== Mus musculus TBC1 domain family member 20 (Tbc1d20) ==

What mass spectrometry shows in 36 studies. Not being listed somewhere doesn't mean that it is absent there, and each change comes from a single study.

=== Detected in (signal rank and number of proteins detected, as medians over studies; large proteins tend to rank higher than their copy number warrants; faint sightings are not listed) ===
  MIN6 cells | #2700 of 8300 (1 study)
  intestinal crypts | #2300 of 4100 (1 study)
  ovary | #3300 of 7900 (1 study)
  Hoxb8-derived neutrophils | #2500 of 3900 (1 study)
  gonadal white adipocytes | #3500 of 7600 (1 study)
  brown adipose tissue | #3500 of 7000 (2 studies, 3200 to 3800)
  intestinal epithelial cells | #3800 of 7300 (1 study)
  round spermatids | #3800 of 7000 (1 study)
  colon epithelial cells | #3500 of 5400 (2 studies, 2100 to 4900)
  adipose tissue | #4000 of 6500 (1 study)
  visceral adipose tissue | #4700 of 8700 (1 study)
  bone marrow inflammatory monocytes | #4100 of 6700 (1 study)
  subcutaneous adipose tissue | #4800 of 8700 (1 study)
  liver | #4700 of 8000 (4 studies, 3700 to 7000)
  glomerulus | #4200 of 6300 (1 study)
  colon epithelium (Mus musculus with Citrobacter rodentium) | #4300 of 6300 (1 study)
  Hepa 1-6 cells | #5000 of 7800 (1 study)
  spermatocytes | #4800 of 7000 (1 study)
  pancreas | #5200 of 7900 (1 study)
  spinal cord stem cell cultures | #5100 of 7700 (1 study)
  spermatogonia | #5000 of 7300 (1 study)
  kidney | #5600 of 9000 (2 studies, 4300 to 6800)
  thoracic aorta | #5300 of 7900 (1 study)
  brain | #5900 of 9900 (1 study)
  embryonic fibroblasts | #5600 of 8800 (1 study)
  spinal cord macrophages | #5600 of 8400 (1 study)
  cerebral cortex | #5800 of 8600 (1 study)
  testis | #6200 of 9500 (2 studies, 5300 to 7200)

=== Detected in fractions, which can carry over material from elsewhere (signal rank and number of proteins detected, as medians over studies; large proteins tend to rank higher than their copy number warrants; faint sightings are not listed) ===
  brain microvessels, microvascular fragments | #1500 of 9100 (1 study)

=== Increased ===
  Elp3 knockout vs control, both with 50 nM rapamycin [mouse EPP2 pancreatic cancer cells with doxycycline-induced Cas9]: 2× (n=5)
  50 nM rapamycin (40 h) vs DMSO in Elp3 knockout cells [mouse EPP2 pancreatic cancer cells with doxycycline-induced Cas9]: 1.7× (n=5)
  hepatocyte-specific Atg7 knockout vs control [cytoplasmic fraction of livers from 3-month-old C57BL/6 mice]: 4.2×
  hepatocyte Atg7 knockout with p62 S351A vs control [cytoplasmic fraction of livers from 3-month-old C57BL/6 mice]: 3.8×
  IgE and IL-33 vs untreated [cultured primary mouse mast cells]: 2.2× (n=4)
  IgE, IL-4 and IL-33 vs untreated [cultured primary mouse mast cells]: 1.6× (n=4)

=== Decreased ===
  TLR9 ligand added vs none, in wild-type B cells stimulated with anti-IgM and anti-CD40 [splenic CD23+ B cells from mice, purified and stimulated in vitro]: 1.4× (n=4)
  TLR9 ligand added vs none, in Rock1 knockout B cells stimulated with anti-IgM and anti-CD40 [splenic CD23+ B cells from mice, purified and stimulated in vitro]: 1.4× (n=4)
  anti-CD40 + IL-4 (40 h) vs naive [B cells purified from lymph nodes of adult C57BL/6 mice]: 1.7× (n=3)
  anti-IgM (40 h) vs naive [B cells purified from lymph nodes of adult C57BL/6 mice]: 2.6× (n=3)
  anti-IgM + anti-CD40 (40 h) vs naive [B cells purified from lymph nodes of adult C57BL/6 mice]: 2.7× (n=3)
  anti-IgM + anti-CD40 + IL-4 (40 h) vs naive [B cells purified from lymph nodes of adult C57BL/6 mice]: 2.1× (n=3)
  anti-IgM + IL-4 (40 h) vs naive [B cells purified from lymph nodes of adult C57BL/6 mice]: 1.7× (n=3)
  CD3/CD28 stimulation for 48 h vs not stimulated, Foxk1 knockout [CD8+ T cells from wild-type mice]: 2× (n=4)
  CYLD-deficient vs wild-type, day 3 of reprogramming [mouse embryonic fibroblasts and early iPSC colonies during reprogramming with Yamanaka factors]: 2.3× (n=3)
  day 3 vs day 0 of reprogramming, CYLD-deficient [mouse embryonic fibroblasts and early iPSC colonies during reprogramming with Yamanaka factors]: 1.7× (n=3)